**DCS2 Inactive diphosphatase DCS2, Saccharomyces cerevisiae**

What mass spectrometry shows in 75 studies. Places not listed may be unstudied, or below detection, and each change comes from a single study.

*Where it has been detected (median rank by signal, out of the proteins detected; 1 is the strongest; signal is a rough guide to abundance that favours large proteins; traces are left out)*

- meiotic cells: rank 570 of 2600 (1 study)
- colonies: rank 600 of 2500 (1 study)
- cultured cells: rank 850 of 3200 (59 studies, middle half 560 to 1600)

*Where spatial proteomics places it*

- cytosol: yeast cells

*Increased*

- tunicamycin (4 h) vs untreated, in wild-type Saccharomyces cerevisiae cells grown in SCD medium: quantified only in WT tunicamycin 4 h (n=4)
- rpn4 deletion vs wild type, both untreated, in wild-type Saccharomyces cerevisiae cells grown in SCD medium: quantified only in rpn4 untreated (n=4)
- tunicamycin (4 h) vs untreated, in rpn4 deletion cells, in wild-type Saccharomyces cerevisiae cells grown in SCD medium: 19-fold (n=4)
- 42 °C for 30 min vs 25 °C, in Saccharomyces cerevisiae cultures (total lysate): 2.3-fold (n=3)
- 37 °C for 30 min vs 25 °C, in soluble fraction of Saccharomyces cerevisiae cultures: 2.5-fold (n=6)
- 37 °C for 30 min then recovery at 25 °C vs 25 °C, in soluble fraction of Saccharomyces cerevisiae cultures: 3.2-fold (n=3)
- 42 °C for 30 min then recovery at 25 °C vs 25 °C, in soluble fraction of Saccharomyces cerevisiae cultures: 2-fold (n=3)
- nitrogen limitation (C/N 30) vs carbon limitation, in Saccharomyces cerevisiae chemostat cultures at dilution rate 0.2 per hour: 1.3-fold (n=2)
- nitrogen limitation (C/N 50) vs carbon limitation, in Saccharomyces cerevisiae chemostat cultures at dilution rate 0.2 per hour: 1.7-fold (n=2)
- ups1Δ vs wild type, in Saccharomyces cerevisiae cells grown in synthetic complete glucose medium: 3.2-fold (n=4)
- 42 °C for 60 min vs 25 °C, wild type, in Saccharomyces cerevisiae cells: 4.6-fold (n=3)
- 37 °C for 60 min vs 25 °C, wild type, in Saccharomyces cerevisiae cells: 2.6-fold (n=3)
- 42 °C for 30 min vs 25 °C, control strain, in Saccharomyces cerevisiae anchor-away strain cells: 8-fold (n=3)
- heat stress (39 C) vs unstressed, in formaldehyde cross-linked total lysate (low-speed clarified) of Saccharomyces cerevisiae cells expressing Myc-tagged Tpk3: 5.8-fold (n=3)
- heat stress (39 C) vs unstressed, supernatant fraction, in high-speed sedimentation fractions of cross-linked lysate of Saccharomyces cerevisiae cells expressing Myc-tagged Tpk3: 5.6-fold (n=3)
- 2 h glycerol at 37°C vs glucose, wild type, in Saccharomyces cerevisiae BY4741 cells: 7-fold (n=4)
- desiccated and rehydrated soluble fraction vs total lysate, in clarified lysate of Saccharomyces cerevisiae BY4742 cells from log-phase culture: 1.8-fold (n=3)
- ethanol vs glucose as carbon source, wild type, in Saccharomyces cerevisiae cells: 30-fold (n=4)
- PSD1 overexpression import stress vs no stress, in whole-cell lysates of W303 yeast expressing V5-Pdr3: 1.6-fold (n=3)
- glucose starvation in SC medium for 20 h vs exponential growth in glucose medium, in haploid Saccharomyces cerevisiae cells grown in SCD medium: 1.5-fold (n=4)
- prior heat shock vs no heat shock, 1 h glucose starvation, in haploid Saccharomyces cerevisiae cells grown in SCD medium: 2.8-fold (n=4)
- prior heat shock vs no heat shock, 20 h glucose starvation, in haploid Saccharomyces cerevisiae cells grown in SCD medium: 2.1-fold (n=4)
- prior heat shock vs no heat shock, 1 h glucose starvation with antimycin A, in haploid Saccharomyces cerevisiae cells grown in SCD medium: 3.1-fold (n=4)
- prior heat shock vs no heat shock, 20 h glucose starvation with antimycin A, in haploid Saccharomyces cerevisiae cells grown in SCD medium: 3.6-fold (n=4)
- 37 °C vs 23 °C in wild type, in mitochondria isolated from Saccharomyces cerevisiae YPH499 cells: 1.6-fold (n=4)

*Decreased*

- psr1 psr2 double deletion vs wild type, in Saccharomyces cerevisiae P1 strain colonies grown 4 days on GMA medium: 1.7-fold (n=3)
- 12 °C vs 30 °C, in Saccharomyces cerevisiae bioethanol strain Ethanol Red grown in anaerobic glucose-limited chemostats: 2.7-fold (n=3)
- Hsf1 depletion with Msn2/Msn4 deletion vs wild type, at 37 °C for 60 min, in Saccharomyces cerevisiae cells: 11-fold (n=2)
- Hsf1 depletion with Msn2/Msn4 deletion vs control strain, at 42 °C for 30 min, in Saccharomyces cerevisiae anchor-away strain cells: 14-fold (n=3)
- 2 h recovery vs YPE growth, wild type, in Saccharomyces cerevisiae cells: 1.9-fold (n=3)
- pho81 deletion vs wild type, both under phosphate starvation, in Saccharomyces cerevisiae W303-derived yeast cells: 1.6-fold (n=3)
- atg13 pho81 double deletion vs wild type, both under phosphate starvation, in Saccharomyces cerevisiae W303-derived yeast cells: 1.7-fold (n=3)
- atg13 deletion vs wild type, both under nitrogen starvation, in Saccharomyces cerevisiae W303-derived yeast cells: 2.2-fold (n=3)
- atg13 pho81 double deletion vs wild type, both under nitrogen starvation, in Saccharomyces cerevisiae W303-derived yeast cells: 2.4-fold (n=3)

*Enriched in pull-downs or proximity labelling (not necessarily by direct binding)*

- GFP-Atg11 pull-down vs GFP alone, in anti-GFP pull-downs from phosphate-starved Saccharomyces cerevisiae cells: 6.7-fold (n=4)

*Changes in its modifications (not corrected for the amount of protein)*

- S341 phosphorylation (Q12123): rim15 deletion vs wild type, both treated with rapamycin for 1 h, in Saccharomyces cerevisiae cells grown in synthetic dextrose complete medium: 2.4-fold lower (n=3)
- S341 phosphorylation (Q12123): rapamycin for 1 h vs untreated, in npr1 deletion cells, in Saccharomyces cerevisiae cells grown in synthetic dextrose complete medium: 1.6-fold higher (n=3)
- S341 phosphorylation (Q12123): nitrogen starvation vs exponential growth, wild type, in Saccharomyces cerevisiae wild-type cells grown in synthetic dextrose complete medium: 1.5-fold higher (n=6)
- S341 phosphorylation (Q12123): starvation vs exponential growth, in Saccharomyces cerevisiae BY4741 cells: 16-fold higher (n=2)
- S346 phosphorylation (Q12123): 8 days of starvation vs exponential growth, both untreated, in Saccharomyces cerevisiae cells grown in SD medium: quantified only in day 8 untreated (n=3)
- S58 phosphorylation (Q12123): 8 days of starvation vs exponential growth, both untreated, in Saccharomyces cerevisiae cells grown in SD medium: quantified only in day 8 untreated (n=3)
- S60 phosphorylation (Q12123): 8 days of starvation vs exponential growth, both untreated, in Saccharomyces cerevisiae cells grown in SD medium: quantified only in day 8 untreated (n=3)
- S60 phosphorylation (Q12123): heat shock vs exponential growth, both untreated, in Saccharomyces cerevisiae cells grown in SD medium: quantified only in heat shock untreated (n=3)
- S60 phosphorylation (Q12123): nitrogen starvation vs exponential growth, wild type, in Saccharomyces cerevisiae wild-type cells grown in synthetic dextrose complete medium: 3.5-fold higher (n=6)
- S63 phosphorylation (Q12123): 8 days of starvation vs exponential growth, both untreated, in Saccharomyces cerevisiae cells grown in SD medium: quantified only in day 8 untreated (n=3)
- S63 phosphorylation (Q12123): heat shock vs exponential growth, both untreated, in Saccharomyces cerevisiae cells grown in SD medium: quantified only in heat shock untreated (n=3)
- S8 phosphorylation (Q12123): rapamycin for 1 h vs untreated, in npr1 deletion cells, in Saccharomyces cerevisiae cells grown in synthetic dextrose complete medium: 2-fold higher (n=3)
- T340 phosphorylation (Q12123): rim15 deletion vs wild type, both treated with rapamycin for 1 h, in Saccharomyces cerevisiae cells grown in synthetic dextrose complete medium: 2.2-fold lower (n=3)
- T64 phosphorylation (Q12123): rapamycin for 1 h vs untreated, in npr1 deletion cells, in Saccharomyces cerevisiae cells grown in synthetic dextrose complete medium: 2.6-fold higher (n=3)
- T64 phosphorylation (Q12123): PKA inhibitor vs untreated, in exponential growth, in Saccharomyces cerevisiae cells grown in SD medium: 3.2-fold higher (n=3)
- T64 phosphorylation (Q12123): PKA inhibitor vs untreated, under heat shock, in Saccharomyces cerevisiae cells grown in SD medium: 2.6-fold higher (n=3)
- T64 phosphorylation (Q12123): 8 days of starvation vs exponential growth, both untreated, in Saccharomyces cerevisiae cells grown in SD medium: 20-fold higher (n=3)
- T64 phosphorylation (Q12123): nitrogen starvation vs exponential growth, wild type, in Saccharomyces cerevisiae wild-type cells grown in synthetic dextrose complete medium: 3.3-fold higher (n=6)
- T64 phosphorylation (Q12123): starvation vs exponential growth, in Saccharomyces cerevisiae BY4741 cells: 100-fold higher (n=2)